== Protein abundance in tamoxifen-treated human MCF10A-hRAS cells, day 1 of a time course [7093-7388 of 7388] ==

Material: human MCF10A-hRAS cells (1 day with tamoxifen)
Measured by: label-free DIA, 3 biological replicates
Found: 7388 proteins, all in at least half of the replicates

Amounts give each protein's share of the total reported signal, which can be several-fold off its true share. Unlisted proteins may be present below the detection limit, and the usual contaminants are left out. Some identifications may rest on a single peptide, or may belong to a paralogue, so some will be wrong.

7093. Ceramide synthase 5 (CERS5) | 0.17 ppm, found in 2 of 3
7094. Pyroglutamyl-peptidase 1 (PGPEP1) | 0.17 ppm
7095. Zinc finger protein 563 (ZNF563) | 0.17 ppm, found in 2 of 3
7096. DNA-binding protein RFXANK (RFXANK) | 0.17 ppm
7097. Phospholipid transfer protein C2CD2L (C2CD2L) | 0.17 ppm, found in 2 of 3
7098. MAP/microtubule affinity-regulating kinase 4 (MARK4) | 0.17 ppm
7099. Cystine/glutamate transporter (SLC7A11) | 0.17 ppm
7100. Interferon-related developmental regulator 1 (IFRD1) | 0.17 ppm
7101. Coenzyme Q-binding protein COQ10 homolog A, mitochondrial (COQ10A/COQ10B) | 0.17 ppm, found in 2 of 3
7102. Proline-rich protein 3 (PRR3) | 0.17 ppm
7103. Pigment epithelium-derived factor (SERPINF1) | 0.17 ppm
7104. Pre-B-cell leukemia transcription factor 1 (PBX1) | 0.17 ppm, found in 2 of 3
7105. Histone-lysine N-methyltransferase 2B (KMT2B) | 0.17 ppm
7106. Cytoplasmic polyadenylation element-binding protein 2 (CPEB2/CPEB3) | 0.17 ppm
7107. Pleckstrin homology domain-containing family A member 3 (PLEKHA3) | 0.17 ppm
7108. Synaptotagmin-7 (SYT7) | 0.16 ppm
7109. Lysine-specific demethylase 5A (KDM5A) | 0.16 ppm
7110. Sorting nexin-29 (SNX29) | 0.16 ppm, found in 2 of 3
7111. Cyclin-dependent kinase inhibitor 1B (CDKN1B) | 0.16 ppm, found in 2 of 3
7112. Spatacsin (SPG11) | 0.16 ppm
7113. HAUS augmin-like complex subunit 4 (HAUS4) | 0.16 ppm
7114. Cyclic AMP-dependent transcription factor ATF-2 (ATF2) | 0.16 ppm
7115. E3 ubiquitin-protein ligase TRIM37 (TRIM37) | 0.16 ppm
7116. Mitogen-activated protein kinase kinase kinase kinase 3 (MAP4K3) | 0.16 ppm
7117. Small integral membrane protein 11 (SMIM11) | 0.15 ppm, found in 2 of 3
7118. Muscleblind-like protein 3 (MBNL3) | 0.15 ppm
7119. M-phase-specific PLK1-interacting protein (MPLKIP) | 0.15 ppm
7120. Protocadherin gamma-A12 (PCDHGA12/PCDHGC3/PCDHGB4/…) | 0.15 ppm
7121. E3 ubiquitin-protein ligase MIB1 (MIB1) | 0.15 ppm
7122. Dystrophin (DMD) | 0.15 ppm, found in 2 of 3
7123. Plakophilin-1 (PKP1) | 0.15 ppm
7124. EVI5-like protein (EVI5L) | 0.15 ppm, found in 2 of 3
7125. Fructose-1,6-bisphosphatase isozyme 2 (FBP2) | 0.15 ppm, found in 2 of 3
7126. DDB1- and CUL4-associated factor 6 (DCAF6) | 0.15 ppm
7127. WD repeat and FYVE domain-containing protein 3 (WDFY3) | 0.15 ppm
7128. Serine/threonine-protein kinase 17B (STK17B) | 0.15 ppm, found in 2 of 3
7129. Protein MMP24OS (MMP24OS) | 0.15 ppm
7130. Sphingosine kinase 1 (SPHK1) | 0.14 ppm, found in 2 of 3
7131. Cell cycle checkpoint control protein RAD9A (RAD9A) | 0.14 ppm, found in 2 of 3
7132. G1/S-specific cyclin-E1 (CCNE1) | 0.14 ppm
7133. Alpha-tubulin N-acetyltransferase 1 (ATAT1) | 0.14 ppm, found in 2 of 3
7134. Myosin light chain 5 (MYL5) | 0.14 ppm
7135. LIM domain-binding protein 1 (LDB1) | 0.14 ppm
7136. UPF0688 protein C1orf174 (C1orf174) | 0.14 ppm
7137. Inhibitor of growth protein 1 (ING1) | 0.14 ppm
7138. Zinc finger protein OZF (ZNF146) | 0.14 ppm
7139. Fatty acid-binding protein, heart (FABP3) | 0.14 ppm
7140. Forkhead box protein J3 (FOXJ3) | 0.14 ppm
7141. Cyclic AMP-dependent transcription factor ATF-6 beta (ATF6B) | 0.14 ppm
7142. FERM domain-containing protein 3 (FRMD3) | 0.14 ppm, found in 2 of 3
7143. NADH dehydrogenase [ubiquinone] 1 subunit C1, mitochondrial (NDUFC1) | 0.14 ppm
7144. Tetraspanin-3 (TSPAN3) | 0.14 ppm
7145. Son of sevenless homolog 1 (SOS1) | 0.14 ppm, found in 2 of 3
7146. Solute carrier family 41 member 3 (SLC41A3) | 0.14 ppm
7147. C2 domain-containing protein 3 (C2CD3) | 0.14 ppm
7148. MICOS complex subunit MIC10 (MICOS10) | 0.14 ppm
7149. Glycerol-3-phosphate acyltransferase 1, mitochondrial (GPAM) | 0.13 ppm
7150. Nectin-4 (NECTIN4) | 0.13 ppm, found in 2 of 3
7151. LETM1 domain-containing protein LETM2, mitochondrial (LETM2) | 0.13 ppm, found in 2 of 3
7152. Proton-coupled amino acid transporter 1 (SLC36A1) | 0.13 ppm
7153. E3 ubiquitin-protein ligase CBL-B (CBLB) | 0.13 ppm, found in 2 of 3
7154. Run domain Beclin-1-interacting and cysteine-rich domain-containing protein (RUBCN) | 0.13 ppm
7155. Protein fantom (RPGRIP1L) | 0.13 ppm, found in 2 of 3
7156. Protein SREK1IP1 (SREK1IP1) | 0.13 ppm
7157. Phagosome assembly factor 1 (PHAF1) | 0.13 ppm, found in 2 of 3
7158. Nuclear receptor-interacting protein 1 (NRIP1) | 0.13 ppm, found in 2 of 3
7159. Solute carrier family 66 member 2 (SLC66A2) | 0.13 ppm
7160. Zinc transporter ZIP9 (SLC39A9) | 0.13 ppm
7161. Beta-galactosidase-1-like protein 2 (GLB1L2) | 0.13 ppm, found in 2 of 3
7162. WD repeat, SAM and U-box domain-containing protein 1 (WDSUB1) | 0.13 ppm
7163. Eukaryotic translation initiation factor 4E-binding protein 2 (EIF4EBP2) | 0.13 ppm
7164. Kinesin-like protein KIF2C (KIF2C) | 0.13 ppm
7165. Ribonuclease 3 (DROSHA) | 0.13 ppm
7166. E3 ubiquitin-protein ligase RNF115 (RNF115) | 0.13 ppm
7167. Histone-lysine N-methyltransferase, H3 lysine-36 specific (NSD1) | 0.12 ppm
7168. FGGY carbohydrate kinase domain-containing protein (FGGY) | 0.12 ppm, found in 2 of 3
7169. Death-associated protein kinase 1 (DAPK1) | 0.12 ppm
7170. CLK4-associating serine/arginine rich protein (CLASRP) | 0.12 ppm
7171. E3 ubiquitin-protein ligase ZNRF1 (ZNRF1) | 0.12 ppm
7172. Pleckstrin homology domain-containing family G member 6 (PLEKHG6) | 0.12 ppm
7173. KICSTOR complex protein SZT2 (SZT2) | 0.12 ppm, found in 2 of 3
7174. Ral guanine nucleotide dissociation stimulator-like 2 (RGL2) | 0.12 ppm
7175. Coiled-coil domain-containing protein 28A (CCDC28A) | 0.12 ppm, found in 2 of 3
7176. Calpain-15 (CAPN15) | 0.12 ppm, found in 2 of 3
7177. Fanconi anemia group A protein (FANCA) | 0.11 ppm, found in 2 of 3
7178. Centromere protein X (CENPX) | 0.11 ppm, found in 2 of 3
7179. Transcription factor IIIB 90 kDa subunit (BRF1) | 0.11 ppm
7180. Polyamine-transporting ATPase 13A2 (ATP13A2) | 0.11 ppm
7181. KAT8 regulatory NSL complex subunit 3 (KANSL3) | 0.11 ppm, found in 2 of 3
7182. Dol-P-Man:Man(7)GlcNAc(2)-PP-Dol alpha-1,6-mannosyltransferase (ALG12) | 0.11 ppm, found in 2 of 3
7183. E3 ubiquitin-protein ligase TRIM38 (TRIM38) | 0.11 ppm
7184. Ubiquitin carboxyl-terminal hydrolase 38 (USP38) | 0.11 ppm
7185. Monocyte differentiation antigen CD14 (CD14) | 0.11 ppm, found in 2 of 3
7186. Centrosomal protein of 78 kDa (CEP78) | 0.11 ppm
7187. Transcription factor ETV6 (ETV6) | 0.11 ppm, found in 2 of 3
7188. Transcriptional repressor NF-X1 (NFX1) | 0.11 ppm
7189. Zinc finger and BTB domain-containing protein 2 (ZBTB2) | 0.11 ppm, found in 2 of 3
7190. Protection of telomeres protein 1 (POT1) | 0.11 ppm, found in 2 of 3
7191. Glucoside xylosyltransferase 2 (GXYLT2) | 0.1 ppm
7192. Zinc finger protein 490 (ZNF490) | 0.1 ppm
7193. Choline/ethanolamine transporter FLVCR1 (FLVCR1) | 0.1 ppm
7194. Cytosolic carboxypeptidase 1 (AGTPBP1) | 0.1 ppm
7195. Transmembrane protein 164 (TMEM164) | 0.1 ppm
7196. Protein DOP1A (DOP1A) | 0.1 ppm, found in 2 of 3
7197. Homocysteine-responsive endoplasmic reticulum-resident ubiquitin-like domain member 1 protein (HERPUD1) | 0.1 ppm
7198. Forkhead box protein C2 (FOXC2) | 0.1 ppm
7199. MARVEL domain-containing protein 2 (MARVELD2) | 0.099 ppm, found in 2 of 3
7200. Adhesion G protein-coupled receptor F4 (ADGRF4) | 0.098 ppm, found in 2 of 3
7201. Putative nascent polypeptide-associated complex subunit alpha-like protein (NACA4P) | 0.098 ppm
7202. Synaptotagmin-8 (SYT8) | 0.097 ppm, found in 2 of 3
7203. Zinc finger protein 320 (ZNF320) | 0.095 ppm
7204. E3 ubiquitin-protein ligase RNF5 (RNF5) | 0.095 ppm, found in 2 of 3
7205. Hereditary hemochromatosis protein (HFE) | 0.094 ppm
7206. Cilia- and flagella-associated protein 97 (CFAP97) | 0.094 ppm
7207. BTB/POZ domain-containing protein KCTD21 (KCTD21) | 0.094 ppm, found in 2 of 3
7208. Kazrin (KAZN) | 0.094 ppm, found in 2 of 3
7209. Proline-rich protein 15 (PRR15) | 0.093 ppm
7210. CCAAT/enhancer-binding protein delta (CEBPD) | 0.093 ppm, found in 2 of 3
7211. G-protein coupled receptor-associated protein LMBRD2 (LMBRD2) | 0.092 ppm, found in 2 of 3
7212. CST complex subunit CTC1 (CTC1) | 0.092 ppm, found in 2 of 3
7213. snRNA-activating protein complex subunit 5 (SNAPC5) | 0.091 ppm, found in 2 of 3
7214. Adenosine deaminase 2 (ADA2) | 0.091 ppm, found in 2 of 3
7215. BTB/POZ domain-containing protein 9 (BTBD9) | 0.091 ppm, found in 2 of 3
7216. F-box/WD repeat-containing protein 2 (FBXW2) | 0.091 ppm, found in 2 of 3
7217. Fatty acid desaturase 3 (FADS3) | 0.091 ppm, found in 2 of 3
7218. Transcription factor Sp3 (SP3) | 0.09 ppm
7219. Ubiquitin-conjugating enzyme E2 E2 (UBE2E2) | 0.09 ppm
7220. Phospholipase DDHD1 (DDHD1) | 0.09 ppm
7221. Adenylate cyclase type 9 (ADCY9) | 0.088 ppm
7222. Solute carrier family 25 member 16 (SLC25A16) | 0.088 ppm
7223. Ankyrin repeat domain-containing protein 16 (ANKRD16) | 0.088 ppm
7224. Phosphatidylinositol 4-phosphate 3-kinase C2 domain-containing subunit beta (PIK3C2B) | 0.086 ppm, found in 2 of 3
7225. Cyclin-C (CCNC) | 0.086 ppm, found in 2 of 3
7226. EEF1A lysine methyltransferase 1 (EEF1AKMT1) | 0.086 ppm, found in 2 of 3
7227. MARVEL domain-containing protein 3 (MARVELD3) | 0.085 ppm
7228. Myoglobin (MB) | 0.084 ppm
7229. Transcription factor E2-alpha (TCF3) | 0.084 ppm, found in 2 of 3
7230. Latent-transforming growth factor beta-binding protein 3 (LTBP3) | 0.083 ppm
7231. T cell receptor alpha variable 18 (TRAV18) | 0.083 ppm, found in 2 of 3
7232. Alpha-ketoglutarate-dependent dioxygenase alkB homolog 3 (ALKBH3) | 0.08 ppm
7233. BEN domain-containing protein 3 (BEND3) | 0.08 ppm, found in 2 of 3
7234. DIS3-like exonuclease 1 (DIS3L) | 0.078 ppm
7235. Corepressor interacting with RBPJ 1 (CIR1) | 0.077 ppm
7236. Mitogen-activated protein kinase 11 (MAPK11) | 0.077 ppm
7237. Progestin and adipoQ receptor family member 4 (PAQR4) | 0.077 ppm, found in 2 of 3
7238. ANKHD1-EIF4EBP3 readthrough (ANKHD1-EIF4EBP3) | 0.076 ppm
7239. Protein FAM118B (FAM118B) | 0.074 ppm
7240. WAS protein family homolog 6 (WASH6P) | 0.074 ppm
7241. Peptide chain release factor 1-like, mitochondrial (MTRF1L) | 0.074 ppm
7242. Excitatory amino acid transporter 1 (SLC1A3) | 0.074 ppm, found in 2 of 3
7243. SRC kinase signaling inhibitor 1 (SRCIN1) | 0.073 ppm, found in 2 of 3
7244. Calcium-independent phospholipase A2-gamma (PNPLA8) | 0.073 ppm
7245. Dematin (DMTN) | 0.072 ppm, found in 2 of 3
7246. Nephrocystin-4 (NPHP4) | 0.07 ppm, found in 2 of 3
7247. tRNA selenocysteine 1-associated protein 1 (TRNAU1AP) | 0.07 ppm
7248. Histone-lysine N-methyltransferase NSD3 (NSD3) | 0.069 ppm, found in 2 of 3
7249. Zinc finger protein 791 (ZNF791) | 0.068 ppm, found in 2 of 3
7250. Dynein axonemal heavy chain 10 (DNAH10) | 0.068 ppm
7251. Protein MANBAL (MANBAL) | 0.068 ppm
7252. Protein O-mannosyl-transferase 1 (POMT1) | 0.068 ppm, found in 2 of 3
7253. Probable ubiquitin carboxyl-terminal hydrolase MINDY-4 (MINDY4) | 0.068 ppm
7254. Nuclear factor 1 A-type (NFIA) | 0.067 ppm, found in 2 of 3
7255. DNA polymerase iota (POLI) | 0.067 ppm, found in 2 of 3
7256. Transmembrane protein 14DP (TMEM14DP/TMEM14B) | 0.067 ppm, found in 2 of 3
7257. Cytohesin-1 (CYTH1) | 0.065 ppm
7258. Pseudouridylate synthase RPUSD4, mitochondrial (RPUSD4) | 0.065 ppm
7259. Succinate dehydrogenase assembly factor 1, mitochondrial (SDHAF1) | 0.065 ppm
7260. Homeobox domain-containing protein (V9GYH0) | 0.065 ppm, found in 2 of 3
7261. Arf-GAP with Rho-GAP domain, ANK repeat and PH domain-containing protein 2 (ARAP2) | 0.065 ppm, found in 2 of 3
7262. Dermokine (DMKN) | 0.064 ppm, found in 2 of 3
7263. Aspartate beta-hydroxylase domain-containing protein 1 (ASPHD1) | 0.063 ppm
7264. Peroxisomal coenzyme A diphosphatase NUDT7 (NUDT7) | 0.063 ppm
7265. Zinc finger protein 22 (ZNF22) | 0.063 ppm, found in 2 of 3
7266. Zinc finger X-chromosomal protein (ZFX) | 0.062 ppm
7267. Serine/threonine-protein kinase 16 (STK16) | 0.061 ppm, found in 2 of 3
7268. Podocalyxin-like protein 2 (PODXL2) | 0.061 ppm
7269. Methenyltetrahydrofolate synthase domain-containing protein (MTHFSD) | 0.061 ppm
7270. WW domain-containing transcription regulator protein 1 (WWTR1) | 0.061 ppm
7271. Ubiquitin carboxyl-terminal hydrolase 31 (USP31) | 0.06 ppm, found in 2 of 3
7272. Bis(5'-adenosyl)-triphosphatase ENPP4 (ENPP4) | 0.06 ppm, found in 2 of 3
7273. Caspase-2 (CASP2) | 0.06 ppm
7274. TIMELESS-interacting protein (TIPIN) | 0.059 ppm
7275. Membrane protein FAM174B (FAM174B) | 0.058 ppm, found in 2 of 3
7276. Granulocyte colony-stimulating factor (CSF3) | 0.058 ppm, found in 2 of 3
7277. Radical S-adenosyl methionine domain-containing protein 1, mitochondrial (RSAD1) | 0.058 ppm
7278. Calcium/calmodulin-dependent protein kinase type 1 (CAMK1) | 0.057 ppm
7279. Probable E3 ubiquitin-protein ligase DTX2 (DTX2) | 0.057 ppm, found in 2 of 3
7280. Solute carrier family 22 member 4 (SLC22A4) | 0.057 ppm, found in 2 of 3
7281. Mineralization regulator ANKH (ANKH) | 0.056 ppm, found in 2 of 3
7282. Suppressor APC domain-containing protein 2 (SAPCD2) | 0.056 ppm, found in 2 of 3
7283. DDB1- and CUL4-associated factor 4 (DCAF4) | 0.056 ppm, found in 2 of 3
7284. Protein N-lysine methyltransferase METTL21D (VCPKMT) | 0.056 ppm
7285. Tyrosine-protein phosphatase non-receptor type substrate 1 (SIRPA) | 0.056 ppm
7286. Seipin (BSCL2) | 0.056 ppm
7287. Zinc finger FYVE domain-containing protein 9 (ZFYVE9) | 0.055 ppm
7288. NEDD4-binding protein 3 (N4BP3) | 0.055 ppm, found in 2 of 3
7289. Interferon regulatory factor 5 (IRF5) | 0.054 ppm
7290. Palmitoyltransferase ZDHHC9 (ZDHHC9) | 0.054 ppm
7291. Little elongation complex subunit 2 (ICE2) | 0.054 ppm, found in 2 of 3
7292. Sodium- and chloride-dependent taurine transporter (SLC6A6) | 0.054 ppm
7293. Mannosyl-oligosaccharide 1,2-alpha-mannosidase IA (MAN1A1) | 0.054 ppm, found in 2 of 3
7294. Vesicle-associated membrane protein 4 (VAMP4) | 0.052 ppm, found in 2 of 3
7295. PAS domain-containing serine/threonine-protein kinase (PASK) | 0.051 ppm, found in 2 of 3
7296. Homeobox protein MSX-2 (MSX2) | 0.05 ppm
7297. TNF receptor-associated factor 4 (TRAF4) | 0.049 ppm, found in 2 of 3
7298. BRCA1-A complex subunit Abraxas 1 (ABRAXAS1) | 0.049 ppm
7299. Vasoactive intestinal polypeptide receptor 1 (VIPR1) | 0.049 ppm, found in 2 of 3
7300. Transcription factor MafK (MAFK) | 0.049 ppm, found in 2 of 3
7301. E3 ubiquitin ligase RNF121 (RNF121) | 0.048 ppm
7302. Multiple epidermal growth factor-like domains protein 8 (MEGF8) | 0.047 ppm
7303. Sterile alpha motif domain-containing protein 12 (SAMD12) | 0.047 ppm, found in 2 of 3
7304. F-box only protein 11 (FBXO11) | 0.046 ppm
7305. Docking protein 1 (DOK1) | 0.045 ppm, found in 2 of 3
7306. Pleckstrin homology domain-containing family M member 2 (PLEKHM2) | 0.045 ppm, found in 2 of 3
7307. Protein VCF1 (VCF1) | 0.044 ppm
7308. Intraflagellar transport protein 70A (IFT70A/IFT70B) | 0.044 ppm, found in 2 of 3
7309. Small integral membrane protein 29 (SMIM29) | 0.044 ppm, found in 2 of 3
7310. Small integral membrane protein 22 (SMIM22) | 0.044 ppm
7311. Large neutral amino acids transporter small subunit 4 (SLC43A2) | 0.043 ppm
7312. Leucine-rich repeat-containing protein 42 (LRRC42) | 0.043 ppm
7313. Equilibrative nucleoside transporter 2 (SLC29A2) | 0.041 ppm
7314. Zinc finger protein 324A (ZNF324/ZNF324B) | 0.041 ppm
7315. Nuclear receptor subfamily 2 group C member 2 (NR2C2) | 0.04 ppm, found in 2 of 3
7316. DCN1-like protein 4 (DCUN1D4) | 0.039 ppm, found in 2 of 3
7317. Neurogenic locus notch homolog protein 3 (NOTCH3) | 0.039 ppm, found in 2 of 3
7318. Insulin-like growth factor-binding protein 5 (IGFBP5) | 0.039 ppm, found in 2 of 3
7319. Prolow-density lipoprotein receptor-related protein 1 (LRP1) | 0.039 ppm, found in 2 of 3
7320. Protein crumbs homolog 3 (CRB3) | 0.038 ppm
7321. Adiponectin receptor protein 1 (ADIPOR1) | 0.036 ppm
7322. GDNF-inducible zinc finger protein 1 (GZF1) | 0.035 ppm
7323. Suppressor of tumorigenicity 7 protein (ST7) | 0.035 ppm
7324. POZ-, AT hook-, and zinc finger-containing protein 1 (PATZ1) | 0.034 ppm, found in 2 of 3
7325. Uncharacterized protein C1orf21 (C1orf21) | 0.033 ppm
7326. Phosphatase and actin regulator 2 (PHACTR2) | 0.033 ppm
7327. Repressor of RNA polymerase III transcription MAF1 homolog (MAF1) | 0.031 ppm, found in 2 of 3
7328. NF-kappa-B inhibitor-like protein 1 (NFKBIL1) | 0.03 ppm, found in 2 of 3
7329. Mediator of RNA polymerase II transcription subunit 31 (MED31) | 0.03 ppm
7330. Poly [ADP-ribose] polymerase 2 (PARP2) | 0.03 ppm, found in 2 of 3
7331. Caspase recruitment domain-containing protein 10 (CARD10) | 0.029 ppm, found in 2 of 3
7332. Reticulon-2 (RTN2) | 0.029 ppm, found in 2 of 3
7333. Microtubule-associated serine/threonine-protein kinase 3 (MAST3) | 0.029 ppm
7334. Ferric-chelate reductase 1 (FRRS1) | 0.028 ppm, found in 2 of 3
7335. Transcription factor E4F1 (E4F1) | 0.026 ppm
7336. Transcription factor AP-4 (TFAP4) | 0.026 ppm, found in 2 of 3
7337. 3-oxo-5-alpha-steroid 4-dehydrogenase 1 (SRD5A1) | 0.026 ppm, found in 2 of 3
7338. Kinetochore-associated protein NSL1 homolog (NSL1) | 0.025 ppm, found in 2 of 3
7339. C5a anaphylatoxin chemotactic receptor 2 (C5AR2) | 0.025 ppm, found in 2 of 3
7340. Phosphatidylinositol-3,5-bisphosphate 3-phosphatase MTMR3 (MTMR3) | 0.024 ppm
7341. Enhancer of polycomb homolog 1 (EPC1) | 0.024 ppm, found in 2 of 3
7342. Rap guanine nucleotide exchange factor-like 1 (RAPGEFL1) | 0.023 ppm, found in 2 of 3
7343. Metastasis-associated in colon cancer protein 1 (MACC1) | 0.023 ppm
7344. Selenoprotein N (SELENON) | 0.023 ppm, found in 2 of 3
7345. Transcription factor SOX-13 (SOX13) | 0.023 ppm
7346. Sperm protein associated with the nucleus on the X chromosome A (SPANXA1) | 0.021 ppm, found in 2 of 3
7347. T-box transcription factor TBX2 (TBX2) | 0.02 ppm, found in 2 of 3
7348. Protein O-mannosyl-transferase TMTC1 (TMTC1) | 0.02 ppm
7349. Liver carboxylesterase 1 (CES1) | 0.018 ppm, found in 2 of 3
7350. MLX-interacting protein (MLXIP) | 0.018 ppm
7351. Cyclic GMP-AMP phosphodiesterase SMPDL3A (SMPDL3A) | 0.018 ppm, found in 2 of 3
7352. JmjC domain-containing protein 8 (JMJD8) | 0.018 ppm
7353. INO80 complex subunit B (INO80B) | 0.017 ppm
7354. Polycomb group RING finger protein 6 (PCGF6) | 0.017 ppm
7355. Uncharacterized protein NKAPD1 (NKAPD1) | 0.017 ppm
7356. Olfactory receptor 2B8 (OR2B8) | 0.017 ppm, found in 2 of 3
7357. Type II inositol 1,4,5-trisphosphate 5-phosphatase (INPP5B) | 0.016 ppm, found in 2 of 3
7358. E3 ubiquitin-protein ligase RNF168 (RNF168) | 0.016 ppm, found in 2 of 3
7359. Tyrosine-protein phosphatase non-receptor type 18 (PTPN18) | 0.016 ppm
7360. Major facilitator superfamily domain-containing protein 9 (MFSD9) | 0.016 ppm, found in 2 of 3
7361. Chloride channel protein 2 (CLCN2) | 0.016 ppm
7362. Protein FAM234B (FAM234B) | 0.015 ppm
7363. Carboxyl-terminal PDZ ligand of neuronal nitric oxide synthase protein (NOS1AP) | 0.015 ppm, found in 2 of 3
7364. Heparan-sulfate 6-O-sulfotransferase 2 (HS6ST2) | 0.012 ppm, found in 2 of 3
7365. Polycystin-2 (PKD2) | 0.012 ppm
7366. Centrosomal protein of 120 kDa (CEP120) | 0.01 ppm, found in 2 of 3
7367. Histone H3-like centromeric protein A (CENPA) | 0.01 ppm
7368. Androgen-induced gene 1 protein (AIG1) | 0.01 ppm
7369. YY1-associated factor 2 (YAF2) | 0.01 ppm, found in 2 of 3
7370. Very large A-kinase anchor protein (CRYBG3) | 0.01 ppm, found in 2 of 3
7371. Cerebellar degeneration-related protein 2-like (CDR2L) | 0.01 ppm
7372. Serine protease FAM111A (FAM111A) | 0.01 ppm
7373. Protein O-mannosyl-transferase 2 (POMT2) | 0.0097 ppm, found in 2 of 3
7374. Stanniocalcin-2 (STC2) | 0.0095 ppm
7375. Parathyroid hormone-related protein (PTHLH) | 0.0094 ppm, found in 2 of 3
7376. Zinc finger CCHC domain-containing protein 7 (ZCCHC7) | 0.0093 ppm
7377. Palmitoyltransferase ZDHHC4 (ZDHHC4) | 0.0088 ppm, found in 2 of 3
7378. Calcium-responsive transactivator (SS18L1) | 0.0083 ppm
7379. Transcription factor Dp-2 (TFDP2) | 0.008 ppm, found in 2 of 3
7380. Cellular retinoic acid-binding protein 1 (CRABP1) | 0.0071 ppm, found in 2 of 3
7381. Cell division control protein 45 homolog (CDC45) | 0.0071 ppm, found in 2 of 3
7382. Zinc finger protein 823 (ZNF823) | 0.0056 ppm
7383. Uncharacterized protein C14orf93 (C14orf93) | 0.0049 ppm, found in 2 of 3
7384. Pseudouridylate synthase PUS7L (PUS7L) | 0.0046 ppm, found in 2 of 3
7385. Zinc finger protein 414 (ZNF414) | 0.0045 ppm, found in 2 of 3
7386. DnaJ homolog subfamily C member 14 (DNAJC14) | 0.0044 ppm, found in 2 of 3
7387. Inhibitor of growth protein 3 (ING3) | 0.0044 ppm
7388. Metallothionein-2 (MT2A) | 0.0000094 ppm